Toll-interacting protein (Tollip), Rattus norvegicus

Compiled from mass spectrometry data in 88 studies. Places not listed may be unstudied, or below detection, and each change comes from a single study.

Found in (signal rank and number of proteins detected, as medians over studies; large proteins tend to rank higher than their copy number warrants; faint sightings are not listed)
- cerebellar white matter	rank 690 of 4900 (1 study)
- cerebellum molecular layer	rank 780 of 5100 (1 study)
- spinal dorsal horn	rank 490 of 1700 (1 study)
- spinal cord	rank 960 of 5500 (4 studies, 260 to 2800)
- frontal cortex	rank 1000 of 5800 (2 studies, 510 to 1500)
- visual cortex	rank 600 of 1900 (1 study)
- medial prefrontal cortex	rank 940 of 4500 (1 study)
- cerebral cortex	rank 910 of 3900 (1 study)
- PC12 cells	rank 900 of 3600 (3 studies, 620 to 1300)
- INS-1E cells	rank 1200 of 6300 (2 studies, 1100 to 1300)
- ependymal cells	rank 540 of 1100 (1 study)
- brain	rank 1000 of 3200 (9 studies, middle half 880 to 1100)
- lateral septum	rank 1100 of 3800 (1 study)
- NR8383 macrophages	rank 690 of 1300 (1 study)
- lung	rank 1400 of 5100 (3 studies, 930 to 2100)
- prostate	rank 1200 of 3900 (1 study)
- cultured neuronal cells	rank 1600 of 6300 (1 study)
- hippocampus	rank 1400 of 4800 (7 studies, 750 to 1600)
- neocortex	rank 1200 of 3300 (1 study)
- NR8383 cells	rank 1200 of 3700 (2 studies, 700 to 1800)
- medial amygdala	rank 1400 of 4500 (1 study)
- kidney	rank 1500 of 5100 (5 studies, 950 to 2500)
- right atrium	rank 1600 of 5700 (1 study)
- skeletal muscle	rank 1300 of 3400 (1 study)
- neurointermediate lobe of pituitary	rank 1900 of 7400 (2 studies, 1300 to 2600)
- left atrium	rank 1700 of 5600 (1 study)
- spermatids	rank 1500 of 4200 (1 study)
- spermatocytes	rank 1600 of 4300 (1 study)
- left ventricle	rank 1700 of 5400 (1 study)
- cortical neurons	rank 1400 of 3300 (2 studies, 1200 to 1600)
- INS-1 cells	rank 1700 of 5000 (1 study)
- right ventricle	rank 1800 of 5300 (1 study)
- bone marrow mesenchymal stromal cells	rank 2100 of 7300 (1 study)
- Sertoli cells	rank 1700 of 4400 (1 study)
- INS-1 832/13 cells	rank 1400 of 3200 (1 study)
- blood	rank 940 of 1400 (1 study)
- testis	rank 1400 of 3000 (4 studies, 850 to 2100)
- heart	rank 1800 of 4200 (9 studies, middle half 1300 to 2200)
- cochlea	rank 1200 of 2000 (1 study)
- astrocytes	rank 1600 of 3700 (1 study)
- thymus	rank 1700 of 3800 (1 study)
- heart ventricle	rank 1300 of 2100 (1 study)
- liver	rank 1700 of 3500 (10 studies, middle half 1600 to 1800)
- oligodendrocyte precursor cells	rank 1800 of 3400 (1 study)
- submandibular gland	rank 2100 of 4700 (1 study)
- cardiac fibroblasts	rank 1600 of 2800 (1 study)
- cardiomyocytes	rank 1900 of 4000 (3 studies, 1600 to 2300)
- spleen	rank 1600 of 2600 (1 study)
- nucleus accumbens	rank 2500 of 5900 (2 studies, 2200 to 2900)
- kidney tubules	rank 2500 of 5900 (1 study)
- heart left ventricle	rank 1900 of 3300 (4 studies, 1400 to 2100)
- glomerulus	rank 2900 of 6200 (1 study)
- trigeminal ganglion	rank 2700 of 4800 (1 study)
- RCS cells	rank 2300 of 3400 (1 study)
- atrial cardiomyocytes	rank 2700 of 4400 (1 study)
- primitive heart tube	rank 4300 of 7100 (1 study)
- heart primordium	rank 4500 of 7200 (1 study)

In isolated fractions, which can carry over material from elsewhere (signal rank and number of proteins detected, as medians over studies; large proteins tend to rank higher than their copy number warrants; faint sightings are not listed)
- INS-1E cells, cytoplasm	rank 960 of 6800 (1 study)
- INS-1E cells, nucleus	rank 1100 of 9300 (1 study)
- PC12 cells, culture medium	rank 560 of 1900 (1 study)
- cultured neuronal cells, culture medium	rank 690 of 2900 (1 study)
- hippocampus, synaptoneurosomes	rank 810 of 3800 (1 study)
- INS-1E cells, membranes	rank 2000 of 9300 (1 study)
- frontal cortex, synaptosomes	rank 1700 of 6700 (1 study)

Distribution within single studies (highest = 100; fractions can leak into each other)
- brain 100, lung 40, kidney 37, testis 30, down to skeletal muscle 18
- kidney 100, testis 93, lung 81, skeletal muscle 47
- fractions of INS-1E cells: nucleus 100, cytoplasm 94, whole 69, membranes 33

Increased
- 3 days of differentiation vs undifferentiated myoblasts — membrane-enriched fraction of rat L6 myoblast cell line differentiated into myotubes — 1.5× (n=3)
- 7-day myotubes vs undifferentiated myoblasts — membrane-enriched fraction of rat L6 myoblast cell line differentiated into myotubes — 2.6× (n=3)

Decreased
- Tbx18 transduction vs GFP transduction — neonatal rat ventricular myocytes in culture — 1.3× (n=5)

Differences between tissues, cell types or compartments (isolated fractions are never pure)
- brain vs liver — Rattus norvegicus — 2.6× higher (n=3)
- membrane fraction vs total lysate — Rattus norvegicus INS-1E cells — 2.6× lower (n=3)
- liver vs brain — Rattus norvegicus — 4.5× lower (n=8, technical repeats)
- leg muscle vs kidney — Rattus norvegicus — 1.9× lower (n=4)